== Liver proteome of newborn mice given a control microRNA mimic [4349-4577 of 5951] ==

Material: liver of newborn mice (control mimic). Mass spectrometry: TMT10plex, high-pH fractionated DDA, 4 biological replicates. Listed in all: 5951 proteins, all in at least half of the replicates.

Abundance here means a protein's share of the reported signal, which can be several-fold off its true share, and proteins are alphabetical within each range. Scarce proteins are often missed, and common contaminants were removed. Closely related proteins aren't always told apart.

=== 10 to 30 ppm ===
{"gene": "Aaas", "protein": "Aladin"}
{"gene": "Abcd1", "protein": "ATP-binding cassette sub-family D member 1"}
{"gene": "Abcg5", "protein": "ATP-binding cassette sub-family G member 5"}
{"gene": "Abhd3", "protein": "Phospholipase ABHD3"}
{"gene": "Abraxas1", "protein": "BRCA1-A complex subunit Abraxas 1"}
{"gene": "Acox3", "protein": "Peroxisomal acyl-coenzyme A oxidase 3"}
{"gene": "Acsm5", "protein": "Acyl-coenzyme A synthetase ACSM5, mitochondrial"}
{"gene": "Adck2", "protein": "Uncharacterized aarF domain-containing protein kinase 2"}
{"gene": "Agt", "protein": "Angiotensinogen"}
{"gene": "Ahnak2", "protein": "AHNAK nucleoprotein 2"}
{"gene": "Alox5", "protein": "Polyunsaturated fatty acid 5-lipoxygenase"}
{"gene": "Alox5ap", "protein": "Arachidonate 5-lipoxygenase-activating protein"}
{"gene": "Amdhd2", "protein": "N-acetylglucosamine-6-phosphate deacetylase"}
{"gene": "Aplp2", "protein": "Amyloid beta precursor like protein 2"}
{"gene": "Asap1", "protein": "Arf-GAP with SH3 domain, ANK repeat and PH domain-containing protein 1"}
{"gene": "Atad2b", "protein": "ATPase family, AAA domain-containing 2B"}
{"gene": "Atp7b", "protein": "Copper-transporting ATPase 2"}
{"gene": "Basp1", "protein": "Brain acid soluble protein 1"}
{"gene": "Bcat2", "protein": "Branched-chain-amino-acid aminotransferase, mitochondrial"}
{"gene": "Bfar", "protein": "Bifunctional apoptosis regulator"}
{"gene": "Bid", "protein": "BH3-interacting domain death agonist"}
{"gene": "Bles03", "protein": "UPF0696 protein C11orf68 homolog"}
{"gene": "Bmp1", "protein": "Bone morphogenetic protein 1"}
{"gene": "Ca5a", "protein": "Carbonic anhydrase 5A, mitochondrial"}
{"gene": "Ca8", "protein": "Carbonic anhydrase-related protein"}
{"gene": "Capn5", "protein": "Calpain-5"}
{"gene": "Ccnk", "protein": "Cyclin-K"}
{"gene": "Ccnt1", "protein": "Cyclin-T1"}
{"gene": "Cd177", "protein": "CD177 antigen"}
{"gene": "Cept1", "protein": "Choline/ethanolaminephosphotransferase 1"}
{"gene": "Ces2c", "protein": "Acylcarnitine hydrolase"}
{"gene": "Chst13", "protein": "Carbohydrate sulfotransferase"}
{"gene": "Cit", "protein": "Citron Rho-interacting kinase"}
{"gene": "Coa5", "protein": "Cytochrome c oxidase assembly factor 5"}
{"gene": "Cops7b", "protein": "COP9 signalosome complex subunit 7b"}
{"gene": "Cpne2", "protein": "Copine-2"}
{"gene": "Cpt1b", "protein": "Carnitine O-palmitoyltransferase 1, muscle isoform"}
{"gene": "Ctif", "protein": "CBP80/20-dependent translation initiation factor"}
{"gene": "Ctrl", "protein": "Chymopasin"}
{"gene": "Dcaf5", "protein": "DDB1- and CUL4-associated factor 5"}
{"gene": "Dctpp1", "protein": "dCTP pyrophosphatase 1"}
{"gene": "Dennd6a", "protein": "Protein DENND6A"}
{"gene": "Deptor", "protein": "DEP domain-containing mTOR-interacting protein"}
{"gene": "Dgat2", "protein": "Diacylglycerol O-acyltransferase 2"}
{"gene": "Dhrsx", "protein": "Polyprenol dehydrogenase"}
{"gene": "Dhx16", "protein": "RNA helicase"}
{"gene": "Dhx57", "protein": "Putative ATP-dependent RNA helicase DHX57"}
{"gene": "Dis3l", "protein": "DIS3-like exonuclease 1"}
{"gene": "Dlgap5", "protein": "Disks large-associated protein 5"}
{"gene": "Dnase2", "protein": "Deoxyribonuclease-2-alpha"}
{"gene": "Dnttip1", "protein": "Deoxynucleotidyltransferase terminal-interacting protein 1"}
{"gene": "Dpp8", "protein": "Dipeptidyl peptidase 8"}
{"gene": "Dqx1", "protein": "ATP-dependent RNA helicase homolog DQX1"}
{"gene": "Dtd1", "protein": "D-aminoacyl-tRNA deacylase 1"}
{"gene": "Eif4e2", "protein": "Eukaryotic translation initiation factor 4E type 2"}
{"gene": "Elmo3", "protein": "Engulfment and cell motility protein 3"}
{"gene": "Eno2", "protein": "Gamma-enolase"}
{"gene": "Entpd4", "protein": "Ectonucleoside triphosphate diphosphohydrolase 4"}
{"gene": "Entpd6", "protein": "Ectonucleoside triphosphate diphosphohydrolase 6"}
{"gene": "Epm2aip1", "protein": "EPM2A-interacting protein 1"}
{"gene": "Exog", "protein": "Nuclease EXOG, mitochondrial"}
{"gene": "Exosc3", "protein": "Exosome complex component RRP40"}
{"gene": "Fbxo3", "protein": "F-box only protein 3"}
{"gene": "Fbxo45", "protein": "F-box/SPRY domain-containing protein 1"}
{"gene": "Fetub", "protein": "Fetuin-B"}
{"gene": "Fgr", "protein": "Tyrosine-protein kinase Fgr"}
{"gene": "Fibp", "protein": "Acidic fibroblast growth factor intracellular-binding protein"}
{"gene": "Foxa2", "protein": "Hepatocyte nuclear factor 3-beta"}
{"gene": "Gatd1", "protein": "Glutamine amidotransferase-like class 1 domain-containing protein 1"}
{"gene": "Gipc1", "protein": "PDZ domain-containing protein GIPC1"}
{"gene": "Glce", "protein": "D-glucuronyl C5-epimerase"}
{"gene": "Glrx", "protein": "Glutaredoxin-1"}
{"gene": "Golga1", "protein": "Golgin subfamily A member 1"}
{"gene": "Gorasp2", "protein": "Golgi reassembly-stacking protein 2"}
{"gene": "Gprc5c", "protein": "G-protein coupled receptor family C group 5 member C"}
{"gene": "Gsk3a", "protein": "Glycogen synthase kinase-3 alpha"}
{"gene": "Gtf2e1", "protein": "General transcription factor IIE subunit 1"}
{"gene": "Helb", "protein": "DNA helicase B"}
{"gene": "Heph", "protein": "Hephaestin"}
{"gene": "Hsdl1", "protein": "Inactive hydroxysteroid dehydrogenase-like protein 1"}
{"gene": "Hspa2", "protein": "Heat shock-related 70 kDa protein 2"}
{"gene": "Iap", "protein": "IgE-binding protein"}
{"gene": "Ifi211", "protein": "Interferon-activable protein 211"}
{"gene": "Ifngr1", "protein": "Interferon gamma receptor 1"}
{"gene": "Ikbip", "protein": "Inhibitor of nuclear factor kappa-B kinase-interacting protein"}
{"gene": "Ikbke", "protein": "Inhibitor of nuclear factor kappa-B kinase subunit epsilon"}
{"gene": "Il1rap", "protein": "Interleukin-1 receptor accessory protein"}
{"gene": "Inf2", "protein": "Inverted formin-2"}
{"gene": "Ints9", "protein": "Integrator complex subunit 9"}
{"gene": "Ipo11", "protein": "Importin-11"}
{"gene": "Isca1", "protein": "Iron-sulfur cluster assembly 1 homolog, mitochondrial"}
{"gene": "Isca2", "protein": "Iron-sulfur cluster assembly 2 homolog, mitochondrial"}
{"gene": "Isy1", "protein": "Pre-mRNA-splicing factor ISY1 homolog"}
{"gene": "Iws1", "protein": "Protein IWS1 homolog"}
{"gene": "Kdm3b", "protein": "Lysine-specific demethylase 3B"}
{"gene": "Kif23", "protein": "Kinesin-like protein KIF23"}
{"gene": "Kif3b", "protein": "Kinesin-like protein KIF3B"}
{"gene": "Klhdc10", "protein": "Kelch domain-containing protein 10"}
{"gene": "Klhl41", "protein": "Kelch-like protein 41"}
{"gene": "Kpna3", "protein": "Importin subunit alpha-4"}
{"gene": "Lbp", "protein": "Lipopolysaccharide-binding protein"}
{"gene": "Lemd3", "protein": "Inner nuclear membrane protein Man1"}
{"gene": "Lifr", "protein": "Leukemia inhibitory factor receptor"}
{"gene": "Lman2l", "protein": "VIP36-like protein"}
{"gene": "Lpin2", "protein": "Phosphatidate phosphatase LPIN2"}
{"gene": "Lsm14a", "protein": "Protein LSM14 homolog A"}
{"gene": "Lxn", "protein": "Latexin"}
{"gene": "Mal2", "protein": "Protein MAL2"}
{"gene": "Map4k4", "protein": "Mitogen-activated protein kinase kinase kinase kinase 4"}
{"gene": "Mark2", "protein": "Serine/threonine-protein kinase MARK2"}
{"gene": "Masp2", "protein": "Mannan-binding lectin serine protease 2"}
{"gene": "Mdk", "protein": "Midkine"}
{"gene": "Mgst3", "protein": "Glutathione S-transferase 3, mitochondrial"}
{"gene": "Morf4l2", "protein": "Mortality factor 4-like protein 2"}
{"gene": "Mpp7", "protein": "MAGUK p55 subfamily member 7"}
{"gene": "Mrpl48", "protein": "Large ribosomal subunit protein mL48"}
{"gene": "Mrpl54", "protein": "Large ribosomal subunit protein mL54"}
{"gene": "Mrps14", "protein": "Small ribosomal subunit protein uS14m"}
{"gene": "Mterf4", "protein": "Transcription termination factor 4, mitochondrial"}
{"gene": "Mtg1", "protein": "Mitochondrial ribosome-associated GTPase 1"}
{"gene": "Mtmr1", "protein": "Phosphatidylinositol-3-phosphate phosphatase MTMR1"}
{"gene": "Mtnd5", "protein": "NADH-ubiquinone oxidoreductase chain 5"}
{"gene": "Mtpap", "protein": "Poly(A) RNA polymerase, mitochondrial"}
{"gene": "Mtr", "protein": "Methionine synthase"}
{"gene": "Naa20", "protein": "N-alpha-acetyltransferase 20"}
{"gene": "Nanp", "protein": "N-acylneuraminate-9-phosphatase"}
{"gene": "Narf", "protein": "Nuclear prelamin A recognition factor"}
{"gene": "Ncor1", "protein": "Nuclear receptor corepressor 1"}
{"gene": "Nectin2", "protein": "Nectin-2"}
{"gene": "Nfic", "protein": "Nuclear factor 1 C-type"}
{"gene": "Nmnat1", "protein": "Nicotinamide/nicotinic acid mononucleotide adenylyltransferase 1"}
{"gene": "Nol11", "protein": "Nucleolar protein 11"}
{"gene": "Nos3", "protein": "Nitric oxide synthase 3"}
{"gene": "Npr3", "protein": "Atrial natriuretic peptide receptor 3"}
{"gene": "Nqo1", "protein": "NAD(P)H dehydrogenase [quinone] 1"}
{"gene": "Nubp1", "protein": "Cytosolic Fe-S cluster assembly factor NUBP1"}
{"gene": "Nudcd3", "protein": "NudC domain-containing protein 3"}
{"gene": "Nup62", "protein": "Nuclear pore glycoprotein p62"}
{"gene": "Ocrl", "protein": "Inositol polyphosphate 5-phosphatase OCRL"}
{"gene": "Oma1", "protein": "Metalloendopeptidase OMA1, mitochondrial"}
{"gene": "Otud6b", "protein": "Deubiquitinase OTUD6B"}
{"gene": "Pank1", "protein": "Pantothenate kinase 1"}
{"gene": "Patl1", "protein": "Protein PAT1 homolog 1"}
{"gene": "Pdlim7", "protein": "PDZ and LIM domain protein 7"}
{"gene": "Pdpk1", "protein": "3-phosphoinositide-dependent protein kinase 1"}
{"gene": "Peg3", "protein": "Paternally-expressed gene 3 protein"}
{"gene": "Pex10", "protein": "Peroxisome biogenesis factor 10"}
{"gene": "Phf2", "protein": "Lysine-specific demethylase PHF2"}
{"gene": "Plxnc1", "protein": "Plexin-C1"}
{"gene": "Pogz", "protein": "Pogo transposable element with ZNF domain"}
{"gene": "Poldip3", "protein": "Polymerase delta-interacting protein 3"}
{"gene": "Polr1a", "protein": "DNA-directed RNA polymerase I subunit RPA1"}
{"gene": "Ppl", "protein": "Periplakin"}
{"gene": "Ppm1l", "protein": "Protein phosphatase 1L"}
{"gene": "Ppp1r8", "protein": "Nuclear inhibitor of protein phosphatase 1"}
{"gene": "Ppp2r1b", "protein": "Serine/threonine-protein phosphatase 2A 65 kDa regulatory subunit A beta isoform"}
{"gene": "Ppp4c", "protein": "Serine/threonine-protein phosphatase 4 catalytic subunit"}
{"gene": "Prkce", "protein": "Protein kinase C epsilon type"}
{"gene": "Psme3ip1", "protein": "PSME3-interacting protein"}
{"gene": "Pten", "protein": "Phosphatidylinositol 3,4,5-trisphosphate 3-phosphatase and dual-specificity protein phosphatase PTEN"}
{"gene": "Ptrh2", "protein": "Peptidyl-tRNA hydrolase 2, mitochondrial"}
{"gene": "Ptrhd1", "protein": "Putative peptidyl-tRNA hydrolase PTRHD1"}
{"gene": "Pus10", "protein": "tRNA pseudouridine synthase Pus10"}
{"gene": "Rab17", "protein": "Ras-related protein Rab-17"}
{"gene": "Rab31", "protein": "Ras-related protein Rab-31"}
{"gene": "Rab3il1", "protein": "Guanine nucleotide exchange factor for Rab-3A"}
{"gene": "Rad23a", "protein": "UV excision repair protein RAD23 homolog A"}
{"gene": "Ralbp1", "protein": "RalA-binding protein 1"}
{"gene": "Rars2", "protein": "Probable arginine--tRNA ligase, mitochondrial"}
{"gene": "Rbm34", "protein": "RNA-binding protein 34"}
{"gene": "Rbsn", "protein": "Rabenosyn-5"}
{"gene": "Riox2", "protein": "Ribosomal oxygenase 2"}
{"gene": "Rnasel", "protein": "2-5A-dependent ribonuclease"}
{"gene": "Rnf123", "protein": "E3 ubiquitin-protein ligase RNF123"}
{"gene": "Rnf141", "protein": "RING finger protein 141"}
{"gene": "Rnf169", "protein": "E3 ubiquitin-protein ligase RNF169"}
{"gene": "Rps6kc1", "protein": "Ribosomal protein S6 kinase delta-1"}
{"gene": "Rragc", "protein": "Ras-related GTP-binding protein C"}
{"gene": "Rrp9", "protein": "U3 small nucleolar RNA-interacting protein 2"}
{"gene": "Sbf1", "protein": "Myotubularin-related protein 5"}
{"gene": "Scap", "protein": "Sterol regulatory element-binding protein cleavage-activating protein"}
{"gene": "Sdf2l1", "protein": "Stromal cell-derived factor 2-like protein 1"}
{"gene": "Sdr42e1", "protein": "Short-chain dehydrogenase/reductase family 42E member 1"}
{"gene": "Sdsl", "protein": "Serine dehydratase-like"}
{"gene": "Serpine2", "protein": "Glia-derived nexin"}
{"gene": "Shoc2", "protein": "Leucine-rich repeat protein SHOC-2"}
{"gene": "Sik3", "protein": "Serine/threonine-protein kinase SIK3"}
{"gene": "Skic8", "protein": "Superkiller complex protein 8"}
{"gene": "Skp1", "protein": "S-phase kinase-associated protein 1"}
{"gene": "Smad2", "protein": "Mothers against decapentaplegic homolog 2"}
{"gene": "Smtn", "protein": "Smoothelin"}
{"gene": "Sp110", "protein": "Sp110 nuclear body protein"}
{"gene": "Spout1", "protein": "28S rRNA (uridine-N(3))-methyltransferase"}
{"gene": "Stk26", "protein": "Serine/threonine-protein kinase 26"}
{"gene": "Taf3", "protein": "Transcription initiation factor TFIID subunit 3"}
{"gene": "Tbc1d12", "protein": "TBC1 domain family member 12"}
{"gene": "Thada", "protein": "tRNA (32-2'-O)-methyltransferase regulator THADA"}
{"gene": "Thbd", "protein": "Thrombomodulin"}
{"gene": "Thoc6", "protein": "THO complex subunit 6 homolog"}
{"gene": "Thtpa", "protein": "Thiamine-triphosphatase"}
{"gene": "Tjp3", "protein": "Tight junction protein ZO-3"}
{"gene": "Tma16", "protein": "Translation machinery-associated protein 16"}
{"gene": "Tmem120a", "protein": "Transmembrane protein 120A"}
{"gene": "Tmem238", "protein": "Transmembrane protein 238"}
{"gene": "Tmem30b", "protein": "Cell cycle control protein 50B"}
{"gene": "Tmem87b", "protein": "Transmembrane protein 87B"}
{"gene": "Tnni1", "protein": "Troponin I, slow skeletal muscle"}
{"gene": "Tnrc6b", "protein": "Trinucleotide repeat-containing gene 6B protein"}
{"gene": "Trappc1", "protein": "Trafficking protein particle complex subunit 1"}
{"gene": "Trim47", "protein": "E3 ubiquitin-protein ligase TRIM47"}
{"gene": "Tuba8", "protein": "Tubulin alpha-8 chain"}
{"gene": "Txndc11", "protein": "Thioredoxin domain-containing protein 11"}
{"gene": "Tyw1", "protein": "S-adenosyl-L-methionine-dependent tRNA 4-demethylwyosine synthase TYW1"}
{"gene": "Ube2d3", "protein": "Ubiquitin-conjugating enzyme E2 D3"}
{"gene": "Ube2j2", "protein": "Ubiquitin-conjugating enzyme E2 J2"}
{"gene": "Uchl3", "protein": "Ubiquitin carboxyl-terminal hydrolase isozyme L3"}
{"gene": "Uck1", "protein": "Uridine-cytidine kinase 1"}
{"gene": "Vps51", "protein": "Vacuolar protein sorting-associated protein 51 homolog"}
{"gene": "Vrk2", "protein": "Serine/threonine-protein kinase VRK2"}
{"gene": "Was", "protein": "Actin nucleation-promoting factor WAS"}
{"gene": "Wdr74", "protein": "WD repeat-containing protein 74"}
{"gene": "Wipf1", "protein": "WAS/WASL-interacting protein family member 1"}
{"gene": "Wtap", "protein": "Pre-mRNA-splicing regulator WTAP"}
{"gene": "Zdhhc5", "protein": "Palmitoyltransferase ZDHHC5"}
{"gene": "Zfand6", "protein": "AN1-type zinc finger protein 6"}
{"gene": "Znf326", "protein": "DBIRD complex subunit ZNF326"}
{"gene": "Znf330", "protein": "Zinc finger protein 330"}
{"gene": "Znf592", "protein": "Zinc finger protein 592"}
{"gene": "Znf830", "protein": "Zinc finger protein 830"}